Mus musculus Protocadherin gamma A8 (Pcdhga8)

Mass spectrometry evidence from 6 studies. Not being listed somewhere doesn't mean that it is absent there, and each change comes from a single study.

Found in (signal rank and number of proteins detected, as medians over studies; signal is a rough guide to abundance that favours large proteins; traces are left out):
brain; #3900 of 6600 (3 studies, 3000 to 4300)
hippocampus; #4000 of 5800 (1 study)
cortical neurons; #6000 of 8600 (1 study)

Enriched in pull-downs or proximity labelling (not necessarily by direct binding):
anti-IgLON5 antibody-induced IgLON5 cluster proximity labeling vs control IgG labeling, in primary hippocampal neurons from wild-type neonatal mice cultured to DIV12, biotinylated by antibody-guided proximity labeling: quantified only in anti-IgLON5 (n=4)